# STP1 – Sugar transport protein 1, Arabidopsis thaliana

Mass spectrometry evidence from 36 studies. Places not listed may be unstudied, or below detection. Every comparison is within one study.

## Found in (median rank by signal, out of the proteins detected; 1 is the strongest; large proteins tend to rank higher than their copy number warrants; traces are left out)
root	#670 of 6600 (5 studies, 440 to 2300)
leaf trichomes	#300 of 940 (1 study)
leaf	#1700 of 3200 (4 studies, 1100 to 2100)
shoot	#2000 of 4100 (4 studies, 530 to 2800)
seedling	#2200 of 4600 (8 studies, middle half 1800 to 2600)
whole plant	#2500 of 4800 (4 studies, 1100 to 6600)
leaf epidermis (Arabidopsis thaliana with Fusarium graminearum)	#2300 of 3600 (1 study)
cultured cells	#3000 of 5100 (2 studies, 1800 to 4300)
seed	#5100 of 7800 (1 study)

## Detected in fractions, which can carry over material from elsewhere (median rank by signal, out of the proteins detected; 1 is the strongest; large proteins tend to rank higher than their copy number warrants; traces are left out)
cultured cells, clathrin-coated vesicles	#320 of 3400 (1 study)
root, plasma membrane	#670 of 4800 (1 study)
inflorescence, nuclei-enriched extract	#900 of 3200 (1 study)
seed, polysomes	#1500 of 5300 (1 study)

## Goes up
Arabidopsis thaliana suspension cell cultures; phosphate vs phosphate-starved: 1.7× (n=4)
Arabidopsis thaliana suspension cell cultures; phosphite vs phosphate-starved: 1.6× (n=4)
leaves of 28-day-old Arabidopsis thaliana plants; pNHP1 line vs wild type: 2.5× (n=3)
leaves of 28-day-old Arabidopsis thaliana plants; pNHP2 line vs wild type: 2.1× (n=3)
roots of 11-day-old Arabidopsis thaliana seedlings; 10 mM KNO3 vs 1 mM KNO3, in nlp7 mutant: 2.6× (n=4)
seeds of Arabidopsis thaliana accession Cvi-0 vs seeds of Arabidopsis thaliana accession Col-0; Cvi-0 vs Col-0, imbibed seeds, polysomal fraction: 2.3× (n=3)
Arabidopsis thaliana Col-0 plants; carbon starvation vs control with carbon: 5× (n=4)
Arabidopsis thaliana plants; carbon starvation vs control with carbon, in atg5 knockout: 25× (n=4)
Arabidopsis thaliana plants; carbon starvation vs control with carbon, in atg7 knockout: 49× (n=4)
Arabidopsis thaliana plants; carbon starvation vs control with carbon, in atg8 nine-gene mutant: 27× (n=4)

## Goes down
seeds of Arabidopsis thaliana accession Cvi-0; imbibed (48 h) vs after-ripened seeds, monosomal fraction: 2.3× (n=3)
8-day-old dark-grown seedlings of Arabidopsis thaliana; lon1-1 mutant vs wild type Col-0: 2× (n=3)
Arabidopsis thaliana plants; nitrogen starvation vs control with nitrogen, in atg7 knockout: 1.6× (n=4)

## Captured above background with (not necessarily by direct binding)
anti-GFP pull-downs from rosettes of 5-week-old Arabidopsis thaliana Col-0 plants; FER-GFP pull-down vs Lti6b-GFP pull-down, untreated: quantified only in FER untreated (n=4)
anti-GFP pull-downs from rosettes of 5-week-old Arabidopsis thaliana Col-0 plants; FER-GFP pull-down vs Lti6b-GFP pull-down, both Silwet mock treated: 3.2× (n=4)
click-enriched newly synthesized proteins from Arabidopsis thaliana seedlings; AHA-labelled click enrichment vs no-AHA control: 2.6× (n=4)
streptavidin pull-downs from 7-day-old Arabidopsis thaliana seedlings expressing TurboID-Venus-ROP6 vs streptavidin pull-downs from 7-day-old Arabidopsis thaliana seedlings expressing TurboID-YFP; TurboID-ROP6 pull-down vs TurboID-YFP alone, both mock-treated: 9.2× (n=3)
streptavidin pull-downs from 7-day-old Arabidopsis thaliana seedlings expressing TurboID-Venus-ROP6 vs streptavidin pull-downs from 7-day-old Arabidopsis thaliana seedlings expressing TurboID-YFP; TurboID-ROP6 pull-down vs TurboID-YFP alone, both IAA-treated: 4.9× (n=3)

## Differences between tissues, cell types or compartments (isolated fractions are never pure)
Arabidopsis thaliana; purified trichomes vs trichome-depleted leaf: quantified only in Purified trichomes (n=4)

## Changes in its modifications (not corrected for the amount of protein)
K13 ubiquitination (K-ε-GG) (P23586): 10-day-old Arabidopsis thaliana seedlings; dexamethasone (10 µM, 6 h, VND7 induction) vs mock, in VND7-VP16-GR line: 1.7× lower (n=4)